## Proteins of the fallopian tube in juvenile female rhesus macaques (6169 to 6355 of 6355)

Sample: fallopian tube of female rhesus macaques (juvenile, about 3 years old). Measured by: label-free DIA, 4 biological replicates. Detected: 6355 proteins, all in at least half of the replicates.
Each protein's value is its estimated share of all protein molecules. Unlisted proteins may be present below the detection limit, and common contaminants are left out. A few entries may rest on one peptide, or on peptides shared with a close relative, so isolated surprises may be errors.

CEP44 (Centrosomal protein of 44 kDa) [A0A1D5QIR9]: 0.9 ppm, found in 2 of 4; SEMA4B (Semaphorin-4B) [F7HP57]: 0.9 ppm, found in 2 of 4; EGK_17365 (Carbohydrate sulfotransferase) [G7MWN8]: 0.9 ppm, found in 2 of 4; HIC1 (Hypermethylated in cancer 1 protein) [A0A1D5QZR2]: 0.9 ppm, found in 2 of 4; CCDC88C (Coiled-coil domain containing 88C) [F6PKQ9]: 0.89 ppm, found in 2 of 4; CCDC102A (Coiled-coil domain-containing protein 102A) [F6U8Y3]: 0.89 ppm, found in 2 of 4; F6VY60: 0.88 ppm, found in 2 of 4; NCOA7 (Nuclear receptor coactivator 7) [F6ZLP1]: 0.88 ppm, found in 2 of 4; A0A1D5Q4G3: 0.88 ppm, found in 2 of 4; SOCS2 (Suppressor of cytokine signaling 2) [F7E320]: 0.87 ppm, found in 2 of 4; ICOSLG (ICOS ligand) [A0A1D5Q2R9]: 0.87 ppm, found in 2 of 4; ZNHIT2 (Zinc finger HIT-type containing 2) [F6ZWU8]: 0.87 ppm, found in 2 of 4; A0A1D5Q460: 0.87 ppm, found in 2 of 4; SGSM1 (Small G protein signaling modulator 1) [A0A1D5Q1A2]: 0.87 ppm, found in 2 of 4; EGK_02205 (MRG-binding protein) [F7C2A6]: 0.87 ppm, found in 2 of 4; EGK_08126 (Transmembrane protein 102) [G7NIF3]: 0.87 ppm, found in 2 of 4; DDX24 (ATP-dependent RNA helicase) [F7BWF7]: 0.87 ppm, found in 2 of 4; STXBP5 (Syntaxin-binding protein 5) [A0A1D5RFS2]: 0.87 ppm, found in 2 of 4.
EGK_05440 (FIP-RBD domain-containing protein) [G7NAB8]: 0.87 ppm, found in 2 of 4; SYN1 (Synapsin-1) [F6VRW8]: 0.86 ppm, found in 2 of 4; KIN (DNA/RNA-binding protein KIN17) [F7HJZ5]: 0.86 ppm, found in 2 of 4; DVL1 (Dishevelled segment polarity protein 1) [A0A1D5Q3D6]: 0.85 ppm, found in 2 of 4; HLA-DMB (HLA class II histocompatibility antigen, DM beta chain) [A0A1D5R396]: 0.85 ppm, found in 2 of 4; A0A1D5RCR3: 0.85 ppm, found in 2 of 4; VANGL2 (Vang-like protein) [F6WWZ6]: 0.85 ppm, found in 2 of 4; ZC3H7B (Zinc finger CCCH-type containing 7B) [F7C3P6]: 0.85 ppm, found in 2 of 4; CYP4F11 (Cytochrome P450 family 4 subfamily F member 11) [F6PRK1]: 0.85 ppm, found in 2 of 4; F6WM46: 0.85 ppm, found in 2 of 4; F7A2P7 (40-kDa huntingtin-associated protein): 0.85 ppm, found in 2 of 4; EGK_18461 (D-glutamate cyclase, mitochondrial) [G7MZ00]: 0.84 ppm, found in 2 of 4; TASOR (Transcription activation suppressor) [F7H086]: 0.84 ppm, found in 2 of 4; KALRN (Kalirin) [A0A1D5Q0W4]: 0.84 ppm, found in 2 of 4; RRAD (GTP-binding protein RAD) [H9FLP7]: 0.83 ppm, found in 2 of 4; A0A1D5R5K9: 0.83 ppm, found in 2 of 4; APBB1IP (Amyloid beta A4 precursor protein-binding family B member 1-interacting protein) [F6U6N7]: 0.83 ppm, found in 2 of 4; A0A1D5QD00: 0.83 ppm, found in 2 of 4.
GATC (Glutamyl-tRNA(Gln) amidotransferase subunit C, mitochondrial) [G7N5Y7]: 0.83 ppm, found in 2 of 4; SSNA1 (SS nuclear autoantigen 1) [F7G3I8]: 0.83 ppm, found in 2 of 4; MED12 (Mediator complex subunit 12) [A0A1D5QDI1]: 0.82 ppm, found in 2 of 4; H9H423: 0.82 ppm, found in 2 of 4; A0A1D5RC53: 0.82 ppm, found in 2 of 4; EGK_03414 (ATFa-associated modulator) [G7N6E1]: 0.82 ppm, found in 2 of 4; B3GALT6 (Hexosyltransferase) [F7CX70]: 0.82 ppm, found in 2 of 4; EEPD1 (Endonuclease/exonuclease/phosphatase family domain-containing protein 1) [F7G8W8]: 0.82 ppm, found in 2 of 4; CPN2 (Carboxypeptidase N subunit 2) [F7B749]: 0.81 ppm, found in 2 of 4; MAP3K5 (mitogen-activated protein kinase kinase kinase) [F7G2W1]: 0.81 ppm, found in 2 of 4; AMPH (Amphiphysin) [A0A1D5QQK8]: 0.81 ppm, found in 2 of 4; TSEN54 (tRNA splicing endonuclease subunit 54) [F7H5J2]: 0.8 ppm, found in 2 of 4; TRPM4 (Transient receptor potential cation channel subfamily M member 4) [A0A1D5R2W5]: 0.8 ppm, found in 2 of 4; HOMER3 (Homer protein homolog 3) [F7FF07]: 0.8 ppm, found in 2 of 4; SEMA3B (Semaphorin-3B) [F7GI41]: 0.8 ppm, found in 2 of 4; EGK_05113 (Nuclear receptor coactivator) [G7N9J2]: 0.8 ppm, found in 2 of 4; NCF2 (Neutrophil cytosol factor 2) [A0A1D5Q5M3]: 0.8 ppm, found in 2 of 4; ZBTB4 (Zinc finger and BTB domain-containing protein 4) [G7NIF6]: 0.8 ppm, found in 2 of 4.
MPDZ (Multiple PDZ domain protein) [A0A1D5Q522]: 0.8 ppm, found in 2 of 4; IGSF3 (Immunoglobulin superfamily member 3) [F7HE18]: 0.79 ppm, found in 2 of 4; G7NHE3: 0.79 ppm, found in 2 of 4; CD14 (Monocyte differentiation antigen CD14) [B3Y6B8]: 0.78 ppm, found in 2 of 4; CNTRL (Centriolin) [F7E701]: 0.78 ppm, found in 2 of 4; GLMN (Glomulin, FKBP associated protein) [F6ST95]: 0.78 ppm, found in 2 of 4; A0A1D5QPP3 (Uncharacterized protein): 0.78 ppm, found in 2 of 4; A0A1D5QV93: 0.77 ppm, found in 2 of 4; DZIP3 (E3 ubiquitin-protein ligase DZIP3) [A0A1D5QUN8]: 0.77 ppm, found in 2 of 4; ZCCHC3 (Zinc finger CCHC-type containing 3) [A0A1D5R9W3]: 0.76 ppm, found in 2 of 4; ATG4C (Cysteine protease) [F6X5Z7]: 0.76 ppm, found in 2 of 4; BPGM (Phosphoglycerate mutase) [H9ER39]: 0.76 ppm, found in 2 of 4; GPRASP2 (G-protein coupled receptor-associated sorting protein 2) [F6RAD9]: 0.76 ppm, found in 2 of 4; F6XFW0: 0.76 ppm, found in 2 of 4; ANAPC2 (Anaphase-promoting complex subunit 2) [F7G3J3]: 0.76 ppm, found in 2 of 4; DNAI4 (Dynein axonemal intermediate chain 4) [F6XT32]: 0.76 ppm, found in 2 of 4; A0A1D5QZX3: 0.76 ppm, found in 2 of 4; TRIM24 (RING-type E3 ubiquitin transferase) [F6VVE4]: 0.75 ppm, found in 2 of 4.
A0A1D5QYL9: 0.75 ppm, found in 2 of 4; A0A1D5Q3L4: 0.75 ppm, found in 2 of 4; A0A1D5QQ60: 0.75 ppm, found in 2 of 4; F7GWJ4: 0.74 ppm, found in 2 of 4; EGK_14782 (Ral guanine nucleotide dissociation stimulator-like 2) [G7MRQ1]: 0.74 ppm, found in 2 of 4; PALM3 (Paralemmin 3) [F7FV52]: 0.74 ppm, found in 2 of 4; RMND1 (Required for meiotic nuclear division 1 homolog) [F7H660]: 0.74 ppm, found in 2 of 4; NFKBIE (NF-kappa-B inhibitor epsilon) [F7GSS2]: 0.74 ppm, found in 2 of 4; MARS2 (Methionine--tRNA ligase, mitochondrial) [F7HR31]: 0.74 ppm, found in 2 of 4; A0A1D5Q9E7: 0.74 ppm, found in 2 of 4; F6UDT5: 0.74 ppm, found in 2 of 4; CEP290 (Centrosomal protein 290) [F7C792]: 0.73 ppm, found in 2 of 4; MSMO1 (C-4 methylsterol oxidase isoform 1) [F7HR97]: 0.73 ppm, found in 2 of 4; A0A1D5R525: 0.73 ppm, found in 2 of 4; REM1 (GTP-binding protein) [G7N556]: 0.73 ppm, found in 2 of 4; ABI3 (ABI gene family member 3) [F6PKZ0]: 0.72 ppm, found in 2 of 4; F7HAV2: 0.72 ppm, found in 2 of 4; EGK_01111 (Round spermatid basic protein 1) [G7MIJ0]: 0.71 ppm, found in 2 of 4.
EFNB3 (Ephrin-B3) [G7NIH1]: 0.71 ppm, found in 2 of 4; TSR1 (Pre-rRNA-processing protein TSR1 homolog) [A0A1D5R0N3]: 0.71 ppm, found in 2 of 4; SALL2 (Sal-like protein 2) [A0A1D5R5P0]: 0.7 ppm, found in 2 of 4; EGK_11450 (tRNA (guanine(6)-N(2))-methyltransferase THUMP3) [G7MKS8]: 0.7 ppm, found in 2 of 4; A0A1D5QYM9: 0.7 ppm, found in 2 of 4; TRAFD1 (TRAF-type zinc finger domain-containing protein 1) [F7BQF4]: 0.7 ppm, found in 2 of 4; MAN2A2 (Alpha-mannosidase) [G7MVZ0]: 0.69 ppm, found in 2 of 4; STK33 (Serine/threonine-protein kinase 33) [F6Y578]: 0.69 ppm, found in 2 of 4; A0A1D5Q4U7: 0.69 ppm, found in 2 of 4; CTTNBP2 (Cortactin-binding protein 2) [A0A1D5RIS6]: 0.69 ppm, found in 2 of 4; SMARCD3 (SWI/SNF related, matrix associated, actin dependent regulator of chromatin, subfamily d, member 3) [A0A1D5QRE3]: 0.69 ppm, found in 2 of 4; CEP112 (Centrosomal protein 112) [F7BIP3]: 0.68 ppm, found in 2 of 4; STK39 (non-specific serine/threonine protein kinase) [A0A1D5Q9U6]: 0.68 ppm, found in 2 of 4; MICAL1 ([F-actin]-monooxygenase MICAL1) [F7EAH0]: 0.68 ppm, found in 2 of 4; RGS7 (Regulator of G protein signaling 7) [F6SVC6]: 0.67 ppm, found in 2 of 4; MELTF (Melanotransferrin) [F6VPZ9]: 0.67 ppm, found in 2 of 4; AP5Z1 (Adaptor related protein complex 5 subunit zeta 1) [F6WXU7]: 0.67 ppm, found in 2 of 4; A0A1D5QZ64: 0.67 ppm, found in 2 of 4.
PEX6 (Peroxisomal ATPase PEX6) [F7CZN6]: 0.66 ppm, found in 2 of 4; ENTPD3 (Ectonucleoside triphosphate diphosphohydrolase 3) [F6XK13]: 0.66 ppm, found in 2 of 4; LRRC4B (Leucine rich repeat containing 4B) [F7H0A3]: 0.66 ppm, found in 2 of 4; SEPSECS (O-phosphoseryl-tRNA(Sec) selenium transferase) [F7G5F9]: 0.65 ppm, found in 2 of 4; F6TRP5: 0.65 ppm, found in 2 of 4; TCF20 (Transcription factor 20) [A0A1D5RIQ0]: 0.65 ppm, found in 2 of 4; EGK_13748 (Large ribosomal subunit protein bL32m) [G7MLF4]: 0.64 ppm, found in 2 of 4; CHURC1 (Protein farnesyltransferase subunit beta) [F6XMJ2]: 0.64 ppm, found in 2 of 4; RAF1 (RAF proto-oncogene serine/threonine-protein kinase) [A0A1D5QK38]: 0.64 ppm, found in 2 of 4; MBOAT2 (Membrane bound O-acyltransferase domain containing 2) [F7HG34]: 0.63 ppm, found in 2 of 4; HMCES (Abasic site processing protein HMCES) [A0A1D5RJG4]: 0.63 ppm, found in 2 of 4; DHRS2 (Dehydrogenase/reductase 2) [F7EI25]: 0.63 ppm, found in 2 of 4; RASA2 (Ras GTPase-activating protein 2) [F6X9K0]: 0.63 ppm, found in 2 of 4; F7HJH1 (Ras-interacting protein 1): 0.63 ppm, found in 2 of 4; PPP2R3A (Protein phosphatase 2 regulatory subunit B''alpha) [F6R6T0]: 0.62 ppm, found in 2 of 4; IRAK1BP1 (Interleukin-1 receptor-associated kinase 1-binding protein 1) [A0A1D5R4Q8]: 0.61 ppm, found in 2 of 4; F6RY62: 0.61 ppm, found in 2 of 4; PPFIBP2 (PPFIA binding protein 2) [F7ARI0]: 0.61 ppm, found in 2 of 4.
A0A1D5Q2G7: 0.6 ppm, found in 2 of 4; CRTC2 (CREB-regulated transcription coactivator 2) [F7AMV1]: 0.59 ppm, found in 2 of 4; F7F619: 0.59 ppm, found in 2 of 4; A0A1D5R1T3: 0.59 ppm, found in 2 of 4; CLIP2 (CAP-Gly domain containing linker protein 2) [A0A1D5QUC1]: 0.59 ppm, found in 2 of 4; PHF6 (PHD finger protein 6) [F7HLJ3]: 0.58 ppm, found in 2 of 4; CPEB3 (Cytoplasmic polyadenylation element binding protein 3) [A0A1D5R3E7]: 0.58 ppm, found in 2 of 4; EGK_18416 (GOLD domain-containing protein) [G7MYW5]: 0.58 ppm, found in 2 of 4; LOC704495 (Cyclin-Y-like protein 2) [F7AUF4]: 0.58 ppm, found in 2 of 4; EGK_04409 (Origin recognition complex subunit 4) [G7N816]: 0.57 ppm, found in 2 of 4; EGK_18884 (Ankyrin-1) [G7MZ70]: 0.57 ppm, found in 2 of 4; ELF1 (E74 like ETS transcription factor 1) [F7B6D9]: 0.56 ppm, found in 2 of 4; SEMA4D (Semaphorin-4D) [F7FCM4]: 0.56 ppm, found in 2 of 4; GRK6 (G protein-coupled receptor kinase) [F7FY59]: 0.55 ppm, found in 2 of 4; ITM2B (Integral membrane protein 2) [F7AZN6]: 0.55 ppm, found in 2 of 4; SMOC1 (SPARC related modular calcium binding 1) [A0A1D5QP17]: 0.55 ppm, found in 2 of 4; ANKRD13A (Ankyrin repeat domain-containing protein 13A) [G7N5G0]: 0.54 ppm, found in 2 of 4; NFX1 (Transcriptional repressor NF-X1) [A0A1D5QDM8]: 0.54 ppm, found in 2 of 4.
PLOD2 (Procollagen-lysine,2-oxoglutarate 5-dioxygenase 2) [F6PPQ4]: 0.54 ppm, found in 2 of 4; LARP4 (La ribonucleoprotein 4) [F7GYQ0]: 0.53 ppm, found in 2 of 4; THAP11 (THAP domain-containing protein 11) [F6ZKC9]: 0.53 ppm, found in 2 of 4; CTU1 (Cytoplasmic tRNA 2-thiolation protein 1) [H9FFE7]: 0.53 ppm, found in 2 of 4; SEC14L2 (Mitochondrial fission process protein 1) [F6Z3T7]: 0.53 ppm, found in 2 of 4; DOCK2 (Dedicator of cytokinesis 2) [F7HH92]: 0.53 ppm, found in 2 of 4; A0A1D5RJM5: 0.52 ppm, found in 2 of 4; EGK_05529 (DNA-directed RNA polymerase subunit) [G7NAJ6]: 0.52 ppm, found in 2 of 4; SETX (Probable helicase senataxin) [A0A1D5QQ75]: 0.52 ppm, found in 2 of 4; DNAJC21 (DnaJ homolog subfamily C member 21) [A0A1D5QQV2]: 0.51 ppm, found in 2 of 4; SLC25A21 (Mitochondrial 2-oxodicarboxylate carrier) [A0A1D5QM38]: 0.5 ppm, found in 2 of 4; CFAP54 (Cilia and flagella associated protein 54) [F7CV94]: 0.49 ppm, found in 2 of 4; WDR67 (TBC1 domain family member 31) [G7N017]: 0.48 ppm, found in 2 of 4; PIK3CB (Phosphatidylinositol 4,5-bisphosphate 3-kinase catalytic subunit beta isoform) [F7F3S0]: 0.48 ppm, found in 2 of 4; A0A1D5QQV3: 0.48 ppm, found in 2 of 4; NRP2 (Neuropilin) [F7G9L5]: 0.47 ppm, found in 2 of 4; F6VJV3: 0.47 ppm, found in 2 of 4; NDUFAF8 (NADH:ubiquinone oxidoreductase complex assembly factor 8) [G7NH88]: 0.47 ppm, found in 2 of 4.
DENND1A (DENN domain containing 1A) [A0A1D5R2I8]: 0.47 ppm, found in 2 of 4; ANKRD10 (Ankyrin repeat domain 10) [F6YSG0]: 0.45 ppm, found in 2 of 4; AIF1 (Allograft inflammatory factor 1) [G7MRI7]: 0.44 ppm, found in 2 of 4; XXYLT1 (Xyloside xylosyltransferase 1) [F6XJL0]: 0.44 ppm, found in 2 of 4; OSBPL3 (Oxysterol-binding protein) [F7CCK1]: 0.44 ppm, found in 2 of 4; ARFGEF3 (ARFGEF family member 3) [F7GNM7]: 0.42 ppm, found in 2 of 4; NT5DC2 (5'-nucleotidase domain containing 2) [F7H8Z8]: 0.42 ppm, found in 2 of 4; PEX16 (Peroxisomal membrane protein PEX16) [A0A1D5RGL5]: 0.42 ppm, found in 2 of 4; SYT5 (Synaptotagmin-5) [F7AI08]: 0.41 ppm, found in 2 of 4; GTPBP3 (5-taurinomethyluridine-[tRNA] synthase subunit GTPB3, mitochondrial) [A0A1D5QT20]: 0.4 ppm, found in 2 of 4; DIP2C (Disco interacting C) [A0A1D5Q286]: 0.39 ppm, found in 2 of 4; SARM1 (NAD(+) hydrolase SARM1) [F6UL84]: 0.38 ppm, found in 2 of 4; PHLDA3 (Pleckstrin homology-like domain family A member 3) [H9EPX0]: 0.38 ppm, found in 2 of 4; NCAM2 (Neural cell adhesion molecule 2) [A0A1D5QQE5]: 0.38 ppm, found in 2 of 4; PRKAA2 (5'-AMP-activated protein kinase catalytic subunit alpha-2) [F7D386]: 0.37 ppm, found in 2 of 4; FNDC3B (Fibronectin type III domain-containing protein 3B) [F6Z4C0]: 0.34 ppm, found in 2 of 4; A0A1D5R084: 0.33 ppm, found in 2 of 4; FGD5 (FYVE, RhoGEF and PH domain containing 5) [F7HES7]: 0.33 ppm, found in 2 of 4.
A0A1D5QXQ8: 0.33 ppm, found in 2 of 4; CABCOCO1 (Ciliary associated calcium binding coiled-coil 1) [F6Z8N1]: 0.32 ppm, found in 2 of 4; HDAC10 (Histone deacetylase 10) [F7C7R5]: 0.28 ppm, found in 2 of 4; SYTL2 (Synaptotagmin-like protein 2) [F7FK83]: 0.27 ppm, found in 2 of 4; CYP2G2 (Cytochrome P450) [F7H3M7]: 0.23 ppm, found in 2 of 4; EMSY (BRCA2-interacting transcriptional repressor EMSY) [F6YXL7]: 0.18 ppm, found in 2 of 4; A0A1D5Q4R0: 0.14 ppm, found in 2 of 4.